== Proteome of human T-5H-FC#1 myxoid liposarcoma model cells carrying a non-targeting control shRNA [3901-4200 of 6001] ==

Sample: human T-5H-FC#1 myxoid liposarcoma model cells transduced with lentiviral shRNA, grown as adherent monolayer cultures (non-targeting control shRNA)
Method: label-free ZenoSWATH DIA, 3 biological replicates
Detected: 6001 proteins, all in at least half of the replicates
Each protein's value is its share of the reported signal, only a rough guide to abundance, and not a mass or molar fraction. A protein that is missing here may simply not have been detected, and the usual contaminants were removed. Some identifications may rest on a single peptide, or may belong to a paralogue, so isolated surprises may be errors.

LYRM4 (LYR motif-containing protein 4) [Q9HD34]: 23 ppm; NARS2 (Asparaginyl-tRNA synthetase) [Q96I59]: 23 ppm; TAP2 (Antigen peptide transporter 2) [Q03519]: 23 ppm; WIPF2 (WAS/WASL-interacting protein family member 2) [Q8TF74]: 23 ppm; TRAPPC6B (Trafficking protein particle complex subunit 6B) [Q86SZ2]: 23 ppm; RPS19BP1 (Active regulator of SIRT1) [Q86WX3]: 23 ppm; VPS37A (Vacuolar protein sorting-associated protein 37A) [Q8NEZ2]: 23 ppm; RPRD1A (Regulation of nuclear pre-mRNA domain-containing protein 1A) [Q96P16]: 23 ppm; POP7 (Ribonuclease P protein subunit p20) [O75817]: 23 ppm; OS9 (Protein OS-9) [Q13438]: 23 ppm; MRPL35 (Large ribosomal subunit protein bL35m) [Q9NZE8]: 23 ppm; FYTTD1 (UAP56-interacting factor) [Q96QD9]: 23 ppm; TRMT5 (tRNA (guanine(37)-N(1))-methyltransferase) [Q32P41]: 23 ppm; OBSL1 (Obscurin-like protein 1) [O75147]: 23 ppm; NOL3 (Nucleolar protein 3) [O60936]: 23 ppm; GEMIN2 (Gem-associated protein 2) [O14893]: 23 ppm; SPOUT1 (28S rRNA (uridine-N(3))-methyltransferase) [Q5T280]: 23 ppm; PDRG1 (p53 and DNA damage-regulated protein 1) [Q9NUG6]: 23 ppm.
TSC2 (Tuberin) [P49815]: 23 ppm; PMF1 (Polyamine-modulated factor 1) [Q6P1K2]: 23 ppm; POLR2I (DNA-directed RNA polymerase II subunit RPB9) [P36954]: 23 ppm; RIOK3 (Serine/threonine-protein kinase RIO3) [O14730]: 23 ppm; RHOT1 (Mitochondrial Rho GTPase 1) [Q8IXI2]: 23 ppm; RECQL5 (ATP-dependent DNA helicase Q5) [O94762]: 23 ppm; VPS16 (Vacuolar protein sorting-associated protein 16 homolog) [Q9H269]: 23 ppm; EPN2 (Epsin-2) [O95208]: 23 ppm; ABCA1 (Phospholipid-transporting ATPase ABCA1) [O95477]: 23 ppm; VPS36 (Vacuolar protein-sorting-associated protein 36) [Q86VN1]: 23 ppm; DYNLT1 (Dynein light chain Tctex-type 1) [P63172]: 23 ppm; BOLA3 (BolA-like protein 3) [Q53S33]: 22 ppm; AASS (Alpha-aminoadipic semialdehyde synthase, mitochondrial) [Q9UDR5]: 22 ppm; KLHDC4 (Kelch domain-containing protein 4) [Q8TBB5]: 22 ppm; ITSN1 (Intersectin-1) [Q15811]: 22 ppm; RABEPK (Rab9 effector protein with kelch motifs) [Q7Z6M1]: 22 ppm; TRMT61A (tRNA (adenine(58)-N(1))-methyltransferase catalytic subunit TRMT61A) [Q96FX7]: 22 ppm; STEEP1 (STING ER exit protein) [Q9H5V9]: 22 ppm.
CTPS2 (CTP synthase 2) [Q9NRF8]: 22 ppm; DNTTIP1 (Deoxynucleotidyltransferase terminal-interacting protein 1) [Q9H147]: 22 ppm; RIMOC1 (RAB7A-interacting MON1-CCZ1 complex subunit 1) [A6NDU8]: 22 ppm; TIMM21 (Mitochondrial import inner membrane translocase subunit Tim21) [Q9BVV7]: 22 ppm; ZCCHC3 (Zinc finger CCHC domain-containing protein 3) [Q9NUD5]: 22 ppm; INTS1 (Integrator complex subunit 1) [Q8N201]: 22 ppm; GPN1 (GPN-loop GTPase 1) [Q9HCN4]: 22 ppm; ANKZF1 (tRNA endonuclease ANKZF1) [Q9H8Y5]: 22 ppm; PDXP (Chronophin) [Q96GD0]: 22 ppm; ISY1 (Pre-mRNA-splicing factor ISY1 homolog) [Q9ULR0]: 22 ppm; CAB39L (Calcium-binding protein 39-like) [Q9H9S4]: 22 ppm, seen in 2 of 3; RSRC2 (Arginine/serine-rich coiled-coil protein 2) [Q7L4I2]: 22 ppm; SUDS3 (Sin3 histone deacetylase corepressor complex component SDS3) [Q9H7L9]: 22 ppm; TXNL4A (Thioredoxin-like protein 4A) [P83876]: 22 ppm; ABCB7 (Iron-sulfur clusters transporter ABCB7, mitochondrial) [O75027]: 22 ppm; MDP1 (Magnesium-dependent phosphatase 1) [Q86V88]: 22 ppm; SMURF2 (E3 ubiquitin-protein ligase SMURF2) [Q9HAU4]: 22 ppm; TRADD (Tumor necrosis factor receptor type 1-associated DEATH domain protein) [Q15628]: 22 ppm.
DTX3L (E3 ubiquitin-protein ligase DTX3L) [Q8TDB6]: 22 ppm; SFSWAP (Splicing factor, suppressor of white-apricot homolog) [Q12872]: 22 ppm; ARRB1 (Beta-arrestin-1) [P49407]: 22 ppm; WASHC5 (WASH complex subunit 5) [Q12768]: 22 ppm; CCNK (Cyclin-K) [O75909]: 22 ppm; PRKCA (Protein kinase C alpha type) [P17252]: 22 ppm; ACADSB (Short/branched chain specific acyl-CoA dehydrogenase, mitochondrial) [P45954]: 22 ppm; TBCD (Tubulin-specific chaperone D) [Q9BTW9]: 22 ppm; PEDS1 (Plasmanylethanolamine desaturase 1) [A5PLL7]: 22 ppm; TRAPPC1 (Trafficking protein particle complex subunit 1) [Q9Y5R8]: 22 ppm; CDYL (Chromodomain Y-like protein) [Q9Y232]: 22 ppm; FCHO2 (F-BAR domain only protein 2) [Q0JRZ9]: 22 ppm; PIK3R4 (Phosphoinositide 3-kinase regulatory subunit 4) [Q99570]: 22 ppm; VKORC1L1 (Vitamin K epoxide reductase complex subunit 1-like protein 1) [Q8N0U8]: 22 ppm; L3HYPDH (Trans-3-hydroxy-L-proline dehydratase) [Q96EM0]: 22 ppm; NDRG1 (Protein NDRG1) [Q92597]: 22 ppm; ARMCX2 (Armadillo repeat-containing X-linked protein 2) [Q7L311]: 22 ppm; EXOC2 (Exocyst complex component 2) [Q96KP1]: 22 ppm.
MRM3 (rRNA methyltransferase 3, mitochondrial) [Q9HC36]: 22 ppm; FAM20B (Glycosaminoglycan xylosylkinase) [O75063]: 22 ppm; NOPCHAP1 (NOP protein chaperone 1) [Q8N5I9]: 22 ppm; MFAP1 (Microfibrillar-associated protein 1) [P55081]: 22 ppm; WAPL (Wings apart-like protein homolog) [Q7Z5K2]: 22 ppm; UQCRFS1 (Cytochrome b-c1 complex subunit Rieske, mitochondrial) [P47985]: 22 ppm; WDR74 (WD repeat-containing protein 74) [Q6RFH5]: 22 ppm; DIAPH3 (Protein diaphanous homolog 3) [Q9NSV4]: 22 ppm; C15orf40 (UPF0235 protein C15orf40) [Q8WUR7]: 22 ppm; NDC1 (Nucleoporin NDC1) [Q9BTX1]: 22 ppm; SCD (Stearoyl-CoA desaturase) [O00767]: 22 ppm; ARFGEF2 (Brefeldin A-inhibited guanine nucleotide-exchange protein 2) [Q9Y6D5]: 22 ppm; PLEK2 (Pleckstrin-2) [Q9NYT0]: 22 ppm; SLC44A2 (Choline transporter-like protein 2) [Q8IWA5]: 22 ppm; RAD51AP1 (RAD51-associated protein 1) [Q96B01]: 22 ppm; KIF15 (Kinesin-like protein KIF15) [Q9NS87]: 22 ppm; RABGAP1 (Rab GTPase-activating protein 1) [Q9Y3P9]: 22 ppm; UBAC2 (Ubiquitin-associated domain-containing protein 2) [Q8NBM4]: 22 ppm.
COL4A1 (Collagen alpha-1(IV) chain) [P02462]: 22 ppm; PGGT1B (Geranylgeranyl transferase type-1 subunit beta) [P53609]: 22 ppm; CCDC137 (Coiled-coil domain-containing protein 137) [Q6PK04]: 22 ppm, seen in 2 of 3; ALDH3A2 (Aldehyde dehydrogenase family 3 member A2) [P51648]: 22 ppm; FUNDC2 (FUN14 domain-containing protein 2) [Q9BWH2]: 22 ppm, seen in 2 of 3; ZW10 (Centromere/kinetochore protein zw10 homolog) [O43264]: 22 ppm; STX16 (Syntaxin-16) [O14662]: 22 ppm; HEATR3 (HEAT repeat-containing protein 3) [Q7Z4Q2]: 22 ppm; AAR2 (Protein AAR2 homolog) [Q9Y312]: 22 ppm; SPINDOC (Spindlin interactor and repressor of chromatin-binding protein) [Q9BUA3]: 22 ppm; ERAP1 (Endoplasmic reticulum aminopeptidase 1) [Q9NZ08]: 22 ppm; FAM184A (Protein FAM184A) [Q8NB25]: 22 ppm, seen in 2 of 3; PSMG4 (Proteasome assembly chaperone 4) [Q5JS54]: 22 ppm; XAB2 (Pre-mRNA-splicing factor SYF1) [Q9HCS7]: 22 ppm; BAZ2A (Bromodomain adjacent to zinc finger domain protein 2A) [Q9UIF9]: 22 ppm; SNX4 (Sorting nexin-4) [O95219]: 22 ppm; BTAF1 (TATA-binding protein-associated factor 172) [O14981]: 21 ppm; ADAM17 (Disintegrin and metalloproteinase domain-containing protein 17) [P78536]: 21 ppm.
NUF2 (Kinetochore protein Nuf2) [Q9BZD4]: 21 ppm; ATPAF1 (ATP synthase mitochondrial F1 complex assembly factor 1) [Q5TC12]: 21 ppm; FMNL2 (Formin-like protein 2) [Q96PY5]: 21 ppm; TRIM5 (Tripartite motif-containing protein 5) [Q9C035]: 21 ppm; COG7 (Conserved oligomeric Golgi complex subunit 7) [P83436]: 21 ppm; SCAF11 (Protein SCAF11) [Q99590]: 21 ppm; GPNMB (Transmembrane glycoprotein NMB) [Q14956]: 21 ppm; FAM118B (Protein FAM118B) [Q9BPY3]: 21 ppm; EOGT (EGF domain-specific O-linked N-acetylglucosamine transferase) [Q5NDL2]: 21 ppm; CKAP2L (Cytoskeleton-associated protein 2-like) [Q8IYA6]: 21 ppm; MAP1A (Microtubule-associated protein 1A) [P78559]: 21 ppm; HPF1 (Histone PARylation factor 1) [Q9NWY4]: 21 ppm; FBXL18 (F-box/LRR-repeat protein 18) [Q96ME1]: 21 ppm; FAR1 (Fatty acyl-CoA reductase 1) [Q8WVX9]: 21 ppm; MORC2 (ATPase MORC2) [Q9Y6X9]: 21 ppm; ABI2 (Abl interactor 2) [Q9NYB9]: 21 ppm; THTPA (Thiamine-triphosphatase) [Q9BU02]: 21 ppm; STBD1 (Starch-binding domain-containing protein 1) [O95210]: 21 ppm.
DVL2 (Segment polarity protein dishevelled homolog DVL-2) [O14641]: 21 ppm; GPATCH11 (G patch domain-containing protein 11) [Q8N954]: 21 ppm; GPT2 (Alanine aminotransferase 2) [Q8TD30]: 21 ppm; CARS2 (Probable cysteine--tRNA ligase, mitochondrial) [Q9HA77]: 21 ppm; GIT1 (ARF GTPase-activating protein GIT1) [Q9Y2X7]: 21 ppm; GTF2H5 (General transcription factor IIH subunit 5) [Q6ZYL4]: 21 ppm, seen in 2 of 3; FTSJ1 (tRNA (cytidine(32)/guanosine(34)-2'-O)-methyltransferase) [Q9UET6]: 21 ppm; ELP6 (Elongator complex protein 6) [Q0PNE2]: 21 ppm; TFB1M (Dimethyladenosine transferase 1, mitochondrial) [Q8WVM0]: 21 ppm; ABHD11 (sn-1-specific diacylglycerol lipase ABHD11) [Q8NFV4]: 21 ppm; NUDT19 (Acyl-coenzyme A diphosphatase NUDT19) [A8MXV4]: 21 ppm; INTS14 (Integrator complex subunit 14) [Q96SY0]: 21 ppm; SCAF4 (SR-related and CTD-associated factor 4) [O95104]: 21 ppm; TUBGCP3 (Gamma-tubulin complex component 3) [Q96CW5]: 21 ppm; TANK (TRAF family member-associated NF-kappa-B activator) [Q92844]: 21 ppm; NLN (Neurolysin, mitochondrial) [Q9BYT8]: 21 ppm; UBR7 (Putative E3 ubiquitin-protein ligase UBR7) [Q8N806]: 21 ppm; USE1 (Vesicle transport protein USE1) [Q9NZ43]: 21 ppm.
GALNT6 (Polypeptide N-acetylgalactosaminyltransferase 6) [Q8NCL4]: 21 ppm; BORCS7 (BLOC-1-related complex subunit 7) [Q96B45]: 21 ppm; SMG6 (Telomerase-binding protein EST1A) [Q86US8]: 21 ppm; PPP4R3B (Serine/threonine-protein phosphatase 4 regulatory subunit 3B) [Q5MIZ7]: 21 ppm; BABAM1 (BRISC and BRCA1-A complex member 1) [Q9NWV8]: 21 ppm; ALG13 (UDP-N-acetylglucosamine transferase subunit ALG13) [Q9NP73]: 21 ppm, seen in 2 of 3; RCC1L (RCC1-like G exchanging factor-like protein) [Q96I51]: 21 ppm; QTRT2 (Queuine tRNA-ribosyltransferase accessory subunit 2) [Q9H974]: 21 ppm; PTRH1 (Peptidyl-tRNA hydrolase) [Q86Y79]: 21 ppm; EXTL2 (Exostosin-like 2) [Q9UBQ6]: 21 ppm; DAGLB (Diacylglycerol lipase-beta) [Q8NCG7]: 21 ppm; LRWD1 (Leucine-rich repeat and WD repeat-containing protein 1) [Q9UFC0]: 21 ppm; CTIF (CBP80/20-dependent translation initiation factor) [O43310]: 21 ppm; LLGL1 (Lethal(2) giant larvae protein homolog 1) [Q15334]: 21 ppm; PKN1 (Serine/threonine-protein kinase N1) [Q16512]: 21 ppm; PNPLA6 (Patatin-like phospholipase domain-containing protein 6) [Q8IY17]: 21 ppm; ERCC5 (DNA excision repair protein ERCC-5) [P28715]: 21 ppm; ELMOD2 (ELMO domain-containing protein 2) [Q8IZ81]: 21 ppm.
MTMR2 (Phosphatidylinositol-3,5-bisphosphate 3-phosphatase MTMR2) [Q13614]: 21 ppm; MTR (Methionine synthase) [Q99707]: 21 ppm; DPH2 (2-(3-amino-3-carboxypropyl)histidine synthase subunit 2) [Q9BQC3]: 21 ppm; MMAB (Corrinoid adenosyltransferase MMAB) [Q96EY8]: 21 ppm; ARID1B (AT-rich interactive domain-containing protein 1B) [Q8NFD5]: 21 ppm; TBK1 (Serine/threonine-protein kinase TBK1) [Q9UHD2]: 21 ppm; HDDC2 (5'-deoxynucleotidase HDDC2) [Q7Z4H3]: 21 ppm; SAMD1 (Sterile alpha motif domain-containing protein 1) [Q6SPF0]: 21 ppm; CLGN (Calmegin) [O14967]: 21 ppm; TTC5 (Tetratricopeptide repeat protein 5) [Q8N0Z6]: 21 ppm; LYRM7 (Complex III assembly factor LYRM7) [Q5U5X0]: 21 ppm; SNF8 (Vacuolar-sorting protein SNF8) [Q96H20]: 21 ppm; REPS1 (RalBP1-associated Eps domain-containing protein 1) [Q96D71]: 21 ppm; HMGN2 (Non-histone chromosomal protein HMG-17) [P05204]: 21 ppm; TAB1 (TGF-beta-activated kinase 1 and MAP3K7-binding protein 1) [Q15750]: 21 ppm; TBC1D2B (TBC1 domain family member 2B) [Q9UPU7]: 21 ppm; VPS35L (VPS35 endosomal protein-sorting factor-like) [Q7Z3J2]: 21 ppm; WFS1 (Wolframin) [O76024]: 21 ppm.
KCTD12 (BTB/POZ domain-containing protein KCTD12) [Q96CX2]: 21 ppm; STC2 (Stanniocalcin-2) [O76061]: 21 ppm; CDC42BPB (Serine/threonine-protein kinase MRCK beta) [Q9Y5S2]: 21 ppm; PPFIA1 (Liprin-alpha-1) [Q13136]: 21 ppm; BOLA1 (BolA-like protein 1) [Q9Y3E2]: 21 ppm; DOCK5 (Dedicator of cytokinesis protein 5) [Q9H7D0]: 21 ppm; OSBPL1A (Oxysterol-binding protein-related protein 1) [Q9BXW6]: 21 ppm; SPTY2D1 (Protein SPT2 homolog) [Q68D10]: 20 ppm; COMMD10 (COMM domain-containing protein 10) [Q9Y6G5]: 20 ppm; CCBE1 (Collagen and calcium-binding EGF domain-containing protein 1) [Q6UXH8]: 20 ppm; VPS33B (Vacuolar protein sorting-associated protein 33B) [Q9H267]: 20 ppm; ARHGEF10 (Rho guanine nucleotide exchange factor 10) [O15013]: 20 ppm; CWF19L2 (CWF19-like protein 2) [Q2TBE0]: 20 ppm; DCP1A (mRNA-decapping enzyme 1A) [Q9NPI6]: 20 ppm; ATG13 (Autophagy-related protein 13) [O75143]: 20 ppm; LRBA (Lipopolysaccharide-responsive and beige-like anchor protein) [P50851]: 20 ppm; PCCB (Propionyl-CoA carboxylase beta chain, mitochondrial) [P05166]: 20 ppm; DUS2 (tRNA-dihydrouridine(20) synthase [NAD(P)+]-like) [Q9NX74]: 20 ppm.
MGLL (Monoglyceride lipase) [Q99685]: 20 ppm; MRGBP (MRG/MORF4L-binding protein) [Q9NV56]: 20 ppm; SLC39A14 (Metal cation symporter ZIP14) [Q15043]: 20 ppm; UHRF2 (E3 ubiquitin-protein ligase UHRF2) [Q96PU4]: 20 ppm; SMARCD2 (SWI/SNF-related matrix-associated actin-dependent regulator of chromatin subfamily D member 2) [Q92925]: 20 ppm; VASN (Vasorin) [Q6EMK4]: 20 ppm; SHARPIN (Sharpin) [Q9H0F6]: 20 ppm; UPF3B (Regulator of nonsense transcripts 3B) [Q9BZI7]: 20 ppm; HTT (Huntingtin) [P42858]: 20 ppm; STX6 (Syntaxin-6) [O43752]: 20 ppm; COG5 (Conserved oligomeric Golgi complex subunit 5) [Q9UP83]: 20 ppm; LRIT2 (Leucine-rich repeat, immunoglobulin-like domain and transmembrane domain-containing protein 2) [A6NDA9]: 20 ppm; HAX1 (HCLS1-associated protein X-1) [O00165]: 20 ppm; FNTB (Protein farnesyltransferase subunit beta) [P49356]: 20 ppm; EIF4E2 (Eukaryotic translation initiation factor 4E type 2) [O60573]: 20 ppm; SMIM20 (Small integral membrane protein 20) [Q8N5G0]: 20 ppm, seen in 2 of 3; USP36 (Ubiquitin carboxyl-terminal hydrolase 36) [Q9P275]: 20 ppm; MINDY3 (Ubiquitin carboxyl-terminal hydrolase MINDY-3) [Q9H8M7]: 20 ppm.
TFIP11 (Tuftelin-interacting protein 11) [Q9UBB9]: 20 ppm; PRPF39 (Pre-mRNA-processing factor 39) [Q86UA1]: 20 ppm; TRMT2A (tRNA (uracil-5-)-methyltransferase homolog A) [Q8IZ69]: 20 ppm; RABGEF1 (Rab5 GDP/GTP exchange factor) [Q9UJ41]: 20 ppm; LRRC57 (Leucine-rich repeat-containing protein 57) [Q8N9N7]: 20 ppm; LRCH3 (DISP complex protein LRCH3) [Q96II8]: 20 ppm; HDAC1 (Histone deacetylase 1) [Q13547]: 20 ppm; DPCD (Protein DPCD) [Q9BVM2]: 20 ppm; TWSG1 (Twisted gastrulation protein homolog 1) [Q9GZX9]: 20 ppm; DHX33 (ATP-dependent RNA helicase DHX33) [Q9H6R0]: 20 ppm; KDSR (3-ketodihydrosphingosine reductase) [Q06136]: 20 ppm; IFT22 (Intraflagellar transport protein 22 homolog) [Q9H7X7]: 20 ppm; RSBN1 (Lysine-specific demethylase 9) [Q5VWQ0]: 20 ppm; ASF1A (Histone chaperone ASF1A) [Q9Y294]: 20 ppm; LIG4 (DNA ligase 4) [P49917]: 20 ppm; DHX57 (Putative ATP-dependent RNA helicase DHX57) [Q6P158]: 20 ppm; HAUS8 (HAUS augmin-like complex subunit 8) [Q9BT25]: 20 ppm; UBASH3B (Ubiquitin-associated and SH3 domain-containing protein B) [Q8TF42]: 20 ppm.
GATD1 (Glutamine amidotransferase-like class 1 domain-containing protein 1) [Q8NB37]: 20 ppm; STEAP3 (Metalloreductase STEAP3) [Q658P3]: 20 ppm; DOCK1 (Dedicator of cytokinesis protein 1) [Q14185]: 20 ppm; CAMK2G (Calcium/calmodulin-dependent protein kinase type II subunit gamma) [Q13555]: 20 ppm; PAK4 (Serine/threonine-protein kinase PAK 4) [O96013]: 20 ppm; PPOX (Protoporphyrinogen oxidase) [P50336]: 20 ppm; RINT1 (RAD50-interacting protein 1) [Q6NUQ1]: 20 ppm; RAB43 (Ras-related protein Rab-43) [Q86YS6]: 20 ppm; AMFR (E3 ubiquitin-protein ligase AMFR) [Q9UKV5]: 20 ppm; IRF2BP2 (Interferon regulatory factor 2-binding protein 2) [Q7Z5L9]: 20 ppm; FOXC2 (Forkhead box protein C2) [Q99958]: 20 ppm; INPP1 (Inositol polyphosphate 1-phosphatase) [P49441]: 20 ppm, seen in 2 of 3; MCAT (Malonyl-CoA-acyl carrier protein transacylase, mitochondrial) [Q8IVS2]: 20 ppm; THOC2 (THO complex subunit 2) [Q8NI27]: 20 ppm; ZC2HC1A (Zinc finger C2HC domain-containing protein 1A) [Q96GY0]: 20 ppm; UTRN (Utrophin) [P46939]: 20 ppm; NF2 (Merlin) [P35240]: 20 ppm; PCID2 (PCI domain-containing protein 2) [Q5JVF3]: 20 ppm.
SDR16C5 (Epidermal retinol dehydrogenase 2) [Q8N3Y7]: 20 ppm, seen in 2 of 3; NAGA (Alpha-N-acetylgalactosaminidase) [P17050]: 20 ppm; MED20 (Mediator of RNA polymerase II transcription subunit 20) [Q9H944]: 20 ppm; CDK12 (Cyclin-dependent kinase 12) [Q9NYV4]: 20 ppm, seen in 2 of 3; ERCC1 (DNA excision repair protein ERCC-1) [P07992]: 20 ppm; VPS53 (Vacuolar protein sorting-associated protein 53 homolog) [Q5VIR6]: 20 ppm; OARD1 (ADP-ribose glycohydrolase OARD1) [Q9Y530]: 20 ppm; ATP13A3 (Polyamine-transporting ATPase 13A3) [Q9H7F0]: 20 ppm; TDRD5 (Tudor domain-containing protein 5) [Q8NAT2]: 20 ppm; NUDT4 (Diphosphoinositol polyphosphate phosphohydrolase 2) [Q9NZJ9]: 20 ppm; DGKA (Diacylglycerol kinase alpha) [P23743]: 20 ppm; UBL7 (Ubiquitin-like protein 7) [Q96S82]: 20 ppm; IBTK (Inhibitor of Bruton tyrosine kinase) [Q9P2D0]: 20 ppm, seen in 2 of 3; CCDC51 (Mitochondrial potassium channel) [Q96ER9]: 20 ppm; RNGTT (mRNA-capping enzyme) [O60942]: 20 ppm; SUN1 (SUN domain-containing protein 1) [O94901]: 20 ppm; MFGE8 (Lactadherin) [Q08431]: 20 ppm; SUPV3L1 (ATP-dependent RNA helicase SUPV3L1, mitochondrial) [Q8IYB8]: 20 ppm.
ZNF579 (Zinc finger protein 579) [Q8NAF0]: 20 ppm; UBQLN4 (Ubiquilin-4) [Q9NRR5]: 20 ppm; CENPF (Centromere protein F) [P49454]: 20 ppm; EPHB2 (Ephrin type-B receptor 2) [P29323]: 20 ppm; PC (Pyruvate carboxylase, mitochondrial) [P11498]: 20 ppm; IMP3 (U3 small nucleolar ribonucleoprotein protein IMP3) [Q9NV31]: 20 ppm; TMUB1 (Transmembrane and ubiquitin-like domain-containing protein 1) [Q9BVT8]: 20 ppm; CYP20A1 (Cytochrome P450 20A1) [Q6UW02]: 20 ppm; COX14 (Cytochrome c oxidase assembly protein COX14) [Q96I36]: 20 ppm, seen in 2 of 3; ZNF428 (Zinc finger protein 428) [Q96B54]: 20 ppm; COL5A1 (Collagen alpha-1(V) chain) [P20908]: 20 ppm; HIP1 (Huntingtin-interacting protein 1) [O00291]: 20 ppm; GON7 (EKC/KEOPS complex subunit GON7) [Q9BXV9]: 20 ppm; LENG1 (Leukocyte receptor cluster member 1) [Q96BZ8]: 20 ppm; TMEM41B (Transmembrane protein 41B) [Q5BJD5]: 20 ppm; RNF113A (E3 ubiquitin-protein ligase RNF113A) [O15541]: 20 ppm; SMG8 (Nonsense-mediated mRNA decay factor SMG8) [Q8ND04]: 20 ppm; PTPN14 (Tyrosine-protein phosphatase non-receptor type 14) [Q15678]: 19 ppm.
SLC30A9 (Proton-coupled zinc antiporter SLC30A9, mitochondrial) [Q6PML9]: 19 ppm; CKAP2 (Cytoskeleton-associated protein 2) [Q8WWK9]: 19 ppm; CLP1 (Polyribonucleotide 5'-hydroxyl-kinase Clp1) [Q92989]: 19 ppm; CLSPN (Claspin) [Q9HAW4]: 19 ppm; ZNFX1 (NFX1-type zinc finger-containing protein 1) [Q9P2E3]: 19 ppm; THEMIS2 (Protein THEMIS2) [Q5TEJ8]: 19 ppm, seen in 2 of 3; SUOX (Sulfite oxidase, mitochondrial) [P51687]: 19 ppm; DIAPH2 (Protein diaphanous homolog 2) [O60879]: 19 ppm; SRC (Proto-oncogene tyrosine-protein kinase Src) [P12931]: 19 ppm; BRAT1 (Integrator complex assembly factor BRAT1) [Q6PJG6]: 19 ppm; MICAL3 ([F-actin]-monooxygenase MICAL3) [Q7RTP6]: 19 ppm; PSME4 (Proteasome activator complex subunit 4) [Q14997]: 19 ppm.